**Cdc5l, Cell division cycle 5-like protein in Rattus norvegicus [O08837]**

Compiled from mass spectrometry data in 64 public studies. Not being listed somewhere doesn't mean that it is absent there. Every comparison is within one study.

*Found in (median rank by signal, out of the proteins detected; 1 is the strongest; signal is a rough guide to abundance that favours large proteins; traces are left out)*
• R28 cells [rank 170 of 4200 (1 study)]
• heart primordium [rank 610 of 7200 (1 study)]
• INS-1 cells [rank 530 of 5000 (1 study)]
• INS-1 832/13 cells [rank 460 of 3200 (1 study)]
• primitive heart tube [rank 790 of 7100 (1 study)]
• INS-1E cells [rank 870 of 6300 (2 studies, 490 to 1200)]
• oligodendrocyte precursor cells [rank 740 of 3400 (1 study)]
• thymus [rank 790 of 3800 (1 study)]
• astrocytes [rank 880 of 3700 (1 study)]
• neurointermediate lobe of pituitary [rank 1300 of 7400 (2 studies, 900 to 1600)]
• spleen [rank 820 of 2600 (1 study)]
• spinal cord [rank 1400 of 6000 (2 studies, 610 to 2200)]
• atrial cardiomyocytes [rank 1200 of 4400 (1 study)]
• submandibular gland [rank 1300 of 4700 (1 study)]
• cortical neurons [rank 1300 of 4700 (1 study)]
• RCS cells [rank 1200 of 3400 (1 study)]
• NR8383 cells [rank 1600 of 6000 (1 study)]
• lung [rank 1600 of 5100 (3 studies, 1500 to 2200)]
• spermatids [rank 1500 of 4200 (1 study)]
• heart ventricle [rank 1000 of 2100 (1 study)]
• NR8383 macrophages [rank 820 of 1300 (1 study)]
• bone marrow mesenchymal stromal cells [rank 1900 of 7300 (1 study)]
• Sertoli cells [rank 1500 of 4400 (1 study)]
• cerebellum molecular layer [rank 1700 of 5100 (1 study)]
• spermatocytes [rank 1500 of 4300 (1 study)]
• ovary [rank 1200 of 2400 (1 study)]
• cardiomyocytes [rank 1400 of 3500 (4 studies, 770 to 2100)]
• testis [rank 1400 of 3000 (4 studies, 1200 to 1700)]
• cardiomyocyte-neuron co-culture [rank 1400 of 2500 (1 study)]
• heart [rank 1700 of 3300 (6 studies, 430 to 2800)]
• lateral septum [rank 1800 of 3800 (1 study)]
• prostate [rank 1900 of 3900 (1 study)]
• brain [rank 1900 of 3600 (4 studies, 1800 to 4400)]
• glomerulus [rank 2600 of 6200 (1 study)]
• cultured neuronal cells [rank 2600 of 6300 (1 study)]
• PC12 cells [rank 2000 of 3600 (1 study)]
• cerebellar white matter [rank 2300 of 4900 (1 study)]
• liver [rank 2000 of 3600 (6 studies, 1100 to 2500)]
• left ventricle [rank 2600 of 5400 (1 study)]
• right atrium [rank 2700 of 5700 (1 study)]
• kidney [rank 2600 of 5100 (5 studies, 1700 to 3500)]
• left atrium [rank 2800 of 5600 (1 study)]
• hippocampus [rank 3100 of 6800 (4 studies, 2100 to 3900)]
• right ventricle [rank 2900 of 5300 (1 study)]
• kidney tubules [rank 3100 of 5900 (1 study)]
• frontal cortex [rank 3500 of 6700 (1 study)]
• nucleus accumbens [rank 3400 of 5900 (2 studies, 2600 to 4200)]
• trigeminal ganglion [rank 3200 of 4800 (1 study)]
• medial prefrontal cortex [rank 3100 of 4500 (1 study)]
• medial amygdala [rank 3100 of 4500 (1 study)]

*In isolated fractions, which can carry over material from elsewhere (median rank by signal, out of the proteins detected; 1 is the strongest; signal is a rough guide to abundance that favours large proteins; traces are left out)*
• INS-1E cells, nucleus [rank 390 of 9300 (1 study)]
• forebrain, nucleus [rank 160 of 850 (1 study)]
• INS-1E cells, membranes [rank 690 of 9300 (1 study)]

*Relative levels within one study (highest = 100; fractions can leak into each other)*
• spleen 100, testis 63, lung 35, liver 31, down to skeletal muscle 18
• testis 100, lung 53, kidney 42, skeletal muscle 16
• fractions of INS-1E cells: nucleus 100, membranes 34, whole 17, cytoplasm 1

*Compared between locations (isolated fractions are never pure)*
• cytoplasm vs total lysate — Rattus norvegicus INS-1E cells — 15x lower (n=3)
• membrane fraction vs total lysate — Rattus norvegicus INS-1E cells — 1.6x higher (n=3)
• nucleus vs total lysate — Rattus norvegicus INS-1E cells — 5.7x higher (n=3)
• testis vs liver, both fresh frozen — Rattus norvegicus — 3.1x higher (n=4)
• testis vs kidney — Rattus norvegicus — 2.5x higher (n=4)
• testis vs liver — Rattus norvegicus — 2x higher (n=3)